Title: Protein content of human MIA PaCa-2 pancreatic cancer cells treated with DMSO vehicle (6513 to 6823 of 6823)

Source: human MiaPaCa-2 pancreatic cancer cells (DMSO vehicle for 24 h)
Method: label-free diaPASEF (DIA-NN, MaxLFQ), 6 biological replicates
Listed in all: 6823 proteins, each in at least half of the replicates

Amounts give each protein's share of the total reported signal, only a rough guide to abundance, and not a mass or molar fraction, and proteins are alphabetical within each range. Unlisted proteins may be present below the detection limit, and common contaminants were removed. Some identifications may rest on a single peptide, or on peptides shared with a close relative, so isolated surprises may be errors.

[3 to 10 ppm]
Gene	Protein
ABCC10	ATP-binding cassette sub-family C member 10
ABHD13	Protein ABHD13
ABRACL	Costars family protein ABRACL
ACKR3	Atypical chemokine receptor 3
ADAMTS4	A disintegrin and metalloproteinase with thrombospondin motifs 4
AKT3	RAC-gamma serine/threonine-protein kinase
ALAS1	5-aminolevulinate synthase, non-specific, mitochondrial
ANKRD40	Ankyrin repeat domain-containing protein 40
AP5B1	AP-5 complex subunit beta-1
APEX2	DNA-(apurinic or apyrimidinic site) endonuclease 2
APLF	Aprataxin and PNK-like factor
ARID3A	AT-rich interactive domain-containing protein 3A
ARL13B	ADP-ribosylation factor-like protein 13B
ARNT	Aryl hydrocarbon receptor nuclear translocator
ARPP19	cAMP-regulated phosphoprotein 19
ARV1	Protein ARV1
ASH1L	Histone-lysine N-methyltransferase ASH1L
ATF4	Cyclic AMP-dependent transcription factor ATF-4
ATG4A	Cysteine protease ATG4A
AZGP1	Zinc-alpha-2-glycoprotein
B3GNT2	N-acetyllactosaminide beta-1,3-N-acetylglucosaminyltransferase 2
BLM	RecQ-like DNA helicase BLM
BMPR2	Bone morphogenetic protein receptor type-2
BTBD9	BTB/POZ domain-containing protein 9
C2CD2L	Phospholipid transfer protein C2CD2L
CADM2	Cell adhesion molecule 2
CAMK1D	Calcium/calmodulin-dependent protein kinase type 1D
CAMSAP3	Calmodulin-regulated spectrin-associated protein 3
CARD8	Caspase recruitment domain-containing protein 8
CASP10	Caspase-10
CBX2	Chromobox protein homolog 2
CCDC92	Coiled-coil domain-containing protein 92
CD99L2	CD99 antigen-like protein 2
CDC20	Cell division cycle protein 20 homolog
CDK17	Cyclin-dependent kinase 17
CDK2AP1	Cyclin-dependent kinase 2-associated protein 1
CENPN	Centromere protein N
CENPT	Centromere protein T
CEP135	Centrosomal protein of 135 kDa
CHMP4C/CHMP4B	Charged multivesicular body protein 4c
CHSY1	Chondroitin sulfate synthase 1
CHTF8	Chromosome transmission fidelity protein 8 homolog
CIAO3	Cytosolic iron-sulfur assembly component 3
CKS2	Cyclin-dependent kinases regulatory subunit 2
CMC1	COX assembly mitochondrial protein homolog
COL8A1	Collagen alpha-1(VIII) chain
COMMD5	COMM domain-containing protein 5
CPEB4	Cytoplasmic polyadenylation element-binding protein 4
CRACR2A	EF-hand calcium-binding domain-containing protein 4B
CROT	Peroxisomal carnitine O-octanoyltransferase
CSNK1E	Casein kinase I isoform epsilon
CTDSPL	CTD small phosphatase-like protein
DCAF5	DDB1- and CUL4-associated factor 5
DCUN1D3	DCN1-like protein 3
DDX60L	Probable ATP-dependent RNA helicase DDX60-like
DSCC1	Sister chromatid cohesion protein DCC1
EEF2K	Eukaryotic elongation factor 2 kinase
ENC1	Ectoderm-neural cortex protein 1
FAM107B	Protein FAM107B
FAM111A	Serine protease FAM111A
FAM118A	Protein FAM118A
FAM171A1	Protein FAM171A1
FAM210B	Protein FAM210B, mitochondrial
FBXO45	F-box/SPRY domain-containing protein 1
FCHSD1	F-BAR and double SH3 domains protein 1
FNIP1	Folliculin-interacting protein 1
FOXP1	Forkhead box protein P1
GALNT10	Polypeptide N-acetylgalactosaminyltransferase 10
GALT	Galactose-1-phosphate uridylyltransferase
GLCE	D-glucuronyl C5-epimerase
GLMP	Glycosylated lysosomal membrane protein
GNA12	Guanine nucleotide-binding protein subunit alpha-12
GPATCH2	G patch domain-containing protein 2
GPRASP2	G-protein coupled receptor-associated sorting protein 2
GSE1	Genetic suppressor element 1
ING1	Inhibitor of growth protein 1
INPP5B/OCRL	Type II inositol 1,4,5-trisphosphate 5-phosphatase
ISG20	Interferon-stimulated gene 20 kDa protein
JADE3	Protein Jade-3
KANSL2	KAT8 regulatory NSL complex subunit 2
KCTD3	BTB/POZ domain-containing protein KCTD3
KIF18B/KIF18A	Kinesin-like protein KIF18B
KIF20B	Kinesin-like protein KIF20B
KLC4	Kinesin light chain 4
KLF4	Krueppel-like factor 4
KLHL22	Kelch-like protein 22
KLHL42	Kelch-like protein 42
LAMTOR5	Ragulator complex protein LAMTOR5
LATS1	Serine/threonine-protein kinase LATS1
LEPROT	Leptin receptor gene-related protein
LIN54	Protein lin-54 homolog
LRRC42	Leucine-rich repeat-containing protein 42
MAP4K3	Mitogen-activated protein kinase kinase kinase kinase 3
MAST2	Microtubule-associated serine/threonine-protein kinase 2
MBLAC1	Metallo-beta-lactamase domain-containing protein 1
MEX3A	RNA-binding protein MEX3A
MFGE8	Lactadherin
MICALL2	MICAL-like protein 2
MOSPD1	Motile sperm domain-containing protein 1
MPV17	Mitochondrial inner membrane protein Mpv17
MSANTD2	Myb/SANT-like DNA-binding domain-containing protein 2
MSL1	Male-specific lethal 1 homolog
NADK	NAD kinase
NCAPH2	Condensin-2 complex subunit H2
NDFIP2	NEDD4 family-interacting protein 2
NEURL4	Neuralized-like protein 4
NRSN2	Neurensin-2
NUDT12	NAD-capped RNA hydrolase NUDT12
OAS3	2'-5'-oligoadenylate synthase 3
OPHN1	Oligophrenin-1
ORC1	Origin recognition complex subunit 1
ORMDL1	ORM1-like protein 1
OTUD5	OTU domain-containing protein 5
PCDHGA12/PCDHGC5/PCDHGB1/…	Protocadherin gamma-A12
PCGF6	Polycomb group RING finger protein 6
PCNX3	Pecanex-like protein 3
PDSS1	All trans-polyprenyl-diphosphate synthase PDSS1
PDZD11	PDZ domain-containing protein 11
PIAS3	E3 SUMO-protein ligase PIAS3
PIAS4	E3 SUMO-protein ligase PIAS4
PIBF1	Progesterone-induced-blocking factor 1
PIK3CD/PIK3CB	Phosphatidylinositol 4,5-bisphosphate 3-kinase catalytic subunit delta isoform
PKD2	Polycystin-2
PMS2P11	Putative postmeiotic segregation increased 2-like protein 11
POMGNT1	Protein O-linked-mannose beta-1,2-N-acetylglucosaminyltransferase 1
POU3F4	POU domain, class 3, transcription factor 4
PPP1R15B	Protein phosphatase 1 regulatory subunit 15B
PPP1R16A	Protein phosphatase 1 regulatory subunit 16A
PPTC7	Protein phosphatase PTC7 homolog
PRKCE	Protein kinase C epsilon type
RBL2	Retinoblastoma-like protein 2
RBM47	RNA-binding protein 47
RGS4	Regulator of G-protein signaling 4
RPS6KB2	Ribosomal protein S6 kinase beta-2
SDHD	Succinate dehydrogenase [ubiquinone] cytochrome b small subunit, mitochondrial
SLC25A21	Mitochondrial 2-oxodicarboxylate carrier
SMYD4	Protein-lysine N-methyltransferase SMYD4
SORBS2	Sorbin and SH3 domain-containing protein 2
SSH1	Protein phosphatase Slingshot homolog 1
STARD3	StAR-related lipid transfer protein 3
STARD7	StAR-related lipid transfer protein 7, mitochondrial
SYS1	Protein SYS1 homolog
TAB2	TGF-beta-activated kinase 1 and MAP3K7-binding protein 2
TFDP3	Transcription factor Dp family member 3
THAP4	Peroxynitrite isomerase THAP4
TIMM17A	Mitochondrial import inner membrane translocase subunit Tim17-A
TMEM39B	Transmembrane protein 39B
TMEM50B	Transmembrane protein 50B
TOMM22	Mitochondrial import receptor subunit TOM22 homolog
TOPORS	E3 ubiquitin-protein ligase Topors
TRAF3IP1	TRAF3-interacting protein 1
TRIM14	Tripartite motif-containing protein 14
TUBGCP6	Gamma-tubulin complex component 6
UBE2J1	Ubiquitin-conjugating enzyme E2 J1
UBE2J2	Ubiquitin-conjugating enzyme E2 J2
USP1	Ubiquitin carboxyl-terminal hydrolase 1
USP20	Ubiquitin carboxyl-terminal hydrolase 20
VPS37B	Vacuolar protein sorting-associated protein 37B
WDR73	Integrator complex assembly factor WDR73
WRAP73	WD repeat-containing protein WRAP73
YIPF1	Protein YIPF1
ZBTB33	Transcriptional regulator Kaiso
ZBTB9	Zinc finger and BTB domain-containing protein 9
ZCCHC4	rRNA N(6)-adenosine-methyltransferase ZCCHC4
ZKSCAN8	Zinc finger protein with KRAB and SCAN domains 8

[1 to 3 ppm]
Gene	Protein name
ABHD4	(Lyso)-N-acylphosphatidylethanolamine lipase
ABHD6	Monoacylglycerol lipase ABHD6
AMOTL1	Angiomotin-like protein 1
ANAPC11	Anaphase-promoting complex subunit 11
ARHGAP23	Rho GTPase-activating protein 23
ARID4A	AT-rich interactive domain-containing protein 4A
ATAD5	ATPase family AAA domain-containing protein 5
AZI2	5-azacytidine-induced protein 2
B3GALNT2	UDP-GalNAc:beta-1,3-N-acetylgalactosaminyltransferase 2
BRD1	Bromodomain-containing protein 1
C9orf72	Guanine nucleotide exchange factor C9orf72
CASP2	Caspase-2
CBR4	3-oxoacyl-[acyl-carrier-protein] reductase
CCDC106	Coiled-coil domain-containing protein 106
CCDC167	Coiled-coil domain-containing protein 167
CCDC32	Coiled-coil domain-containing protein 32
CCDC82	Coiled-coil domain-containing protein 82
CCDC85C	Coiled-coil domain-containing protein 85C
CCHCR1	Coiled-coil alpha-helical rod protein 1
CD320	CD320 antigen
CD40	Tumor necrosis factor receptor superfamily member 5
CDKN1B	Cyclin-dependent kinase inhibitor 1B
CINP	Cyclin-dependent kinase 2-interacting protein
COL13A1	Collagen alpha-1(XIII) chain
COMMD6	COMM domain-containing protein 6
DCAF15	DDB1- and CUL4-associated factor 15
DGKQ	Diacylglycerol kinase theta
DGKZ	Diacylglycerol kinase zeta
DLG5	Disks large homolog 5
DPH3	Diphthamide biosynthesis protein 3
DTX2	Probable E3 ubiquitin-protein ligase DTX2
ETS1	Protein C-ets-1
FAM234B	Protein FAM234B
FAM98C	Protein FAM98C
FANCA	Fanconi anemia group A protein
FBXL4	F-box/LRR-repeat protein 4
FGFR1	Fibroblast growth factor receptor 1
FIGNL1	Fidgetin-like protein 1
FKBP7	Peptidyl-prolyl cis-trans isomerase FKBP7
GARRE1	Granule associated Rac and RHOG effector protein 1
GULP1	PTB domain-containing engulfment adapter protein 1
HEXIM2	Protein HEXIM2
HMGN4	High mobility group nucleosome-binding domain-containing protein 4
HMGN5	High mobility group nucleosome-binding domain-containing protein 5
HMGXB3	HMG domain-containing protein 3
ID1	DNA-binding protein inhibitor ID-1
IRF9	Interferon regulatory factor 9
ITGB2	Integrin beta-2
JADE2	E3 ubiquitin-protein ligase Jade-2
JAG1	Protein jagged-1
KANSL1	KAT8 regulatory NSL complex subunit 1
KATNAL1	Katanin p60 ATPase-containing subunit A-like 1
KIF16B	Kinesin-like protein KIF16B
KLF6	Krueppel-like factor 6
KLHDC3	Kelch domain-containing protein 3
KLHL20	Kelch-like protein 20
KLHL24	Kelch-like protein 24
KMT2B	Histone-lysine N-methyltransferase 2B
LDB1	LIM domain-binding protein 1
LTBR	Tumor necrosis factor receptor superfamily member 3
MARF1	Meiosis regulator and mRNA stability factor 1
MASTL	Serine/threonine-protein kinase greatwall
MINDY1	Ubiquitin carboxyl-terminal hydrolase MINDY-1
MIS12	Protein MIS12 homolog
MLLT10	Protein AF-10
MLX	Max-like protein X
MT1A	Metallothionein-1A
MTRF1	Peptide chain release factor 1, mitochondrial
NDOR1	NADPH-dependent diflavin oxidoreductase 1
NHSL3	NHS-like protein 3
NRDE2	Nuclear exosome regulator NRDE2
NSL1	Kinetochore-associated protein NSL1 homolog
OBI1	ORC ubiquitin ligase 1
OBSL1	Obscurin-like protein 1
OGFOD2	2-oxoglutarate and iron-dependent oxygenase domain-containing protein 2
OGFOD3	2-oxoglutarate and iron-dependent oxygenase domain-containing protein 3
OGFRL1	Opioid growth factor receptor-like protein 1
PAAT	ATPase PAAT
PARP14	Protein mono-ADP-ribosyltransferase PARP14
PDE8A	High affinity cAMP-specific and IBMX-insensitive 3',5'-cyclic phosphodiesterase 8A
PHACTR2	Phosphatase and actin regulator 2
PIK3CB	Phosphatidylinositol 4,5-bisphosphate 3-kinase catalytic subunit beta isoform
PIMREG	Protein PIMREG
PJA2	E3 ubiquitin-protein ligase Praja-2
PLD1	Phospholipase D1
PMM1	Phosphomannomutase 1
POC1A	POC1 centriolar protein homolog A
PPP1R3D	Protein phosphatase 1 regulatory subunit 3D
PRKACB	cAMP-dependent protein kinase catalytic subunit beta
PSEN2	Presenilin-2
PSRC1	Proline/serine-rich coiled-coil protein 1
PYGO2	Pygopus homolog 2
RAD54L2	Helicase ARIP4
RBM23	Probable RNA-binding protein 23
RFXAP	Regulatory factor X-associated protein
RHOU	Rho-related GTP-binding protein RhoU
RNF115	E3 ubiquitin-protein ligase RNF115
RNF169	E3 ubiquitin-protein ligase RNF169
RNF220	E3 ubiquitin-protein ligase RNF220
RPL26L1	Ribosomal protein uL24-like
SARAF	Store-operated calcium entry-associated regulatory factor
SETD9	SET domain-containing protein 9
SH2B1	SH2B adapter protein 1
SH3BP2	SH3 domain-binding protein 2
SHB	SH2 domain-containing adapter protein B
SHROOM1	Protein Shroom1
SIPA1L1	Signal-induced proliferation-associated 1-like protein 1
SLC29A2	Equilibrative nucleoside transporter 2
SLC35E2B	Solute carrier family 35 member E2B
SLC36A1	Proton-coupled amino acid transporter 1
SLC36A4	Neutral amino acid uniporter 4
SLF2	SMC5-SMC6 complex localization factor protein 2
SNAP47	Synaptosomal-associated protein 47
SNX16	Sorting nexin-16
SP2	Transcription factor Sp2
SREBF1	Sterol regulatory element-binding protein 1
SUPT20H	Transcription factor SPT20 homolog
SUV39H1	Histone-lysine N-methyltransferase SUV39H1
TCEANC2	Transcription elongation factor A N-terminal and central domain-containing protein 2
TFAP4	Transcription factor AP-4
TIMELESS	Protein timeless homolog
TMEM39A	Transmembrane protein 39A
TRIT1	tRNA dimethylallyltransferase
TSPAN4	Tetraspanin-4
TYSND1	Peroxisomal leader peptide-processing protease
UBL3	Ubiquitin-like protein 3
USP33	Ubiquitin carboxyl-terminal hydrolase 33
USP46	Ubiquitin carboxyl-terminal hydrolase 46
WHR1	Winged helix repair factor 1
ZDHHC17	Palmitoyltransferase ZDHHC17
ZFP64	Zinc finger protein 64
ZNF185	Zinc finger protein 185
ZZZ3	ZZ-type zinc finger-containing protein 3

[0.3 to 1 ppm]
Symbol	Protein
ANKRD44	Serine/threonine-protein phosphatase 6 regulatory ankyrin repeat subunit B
DIPK1A	Divergent protein kinase domain 1A
EFNB1	Ephrin-B1
ESRRB/ESRRA	Steroid hormone receptor ERR2
GATA4	Transcription factor GATA-4
MCOLN1	Mucolipin-1
NFKBIE	NF-kappa-B inhibitor epsilon
PPM1E	Protein phosphatase 1E
PRXL2C	Peroxiredoxin-like 2C
SHARPIN	Sharpin
TMEM50A	Transmembrane protein 50A
ZFHX3	Zinc finger homeobox protein 3
ZFP92	Zinc finger protein 92 homolog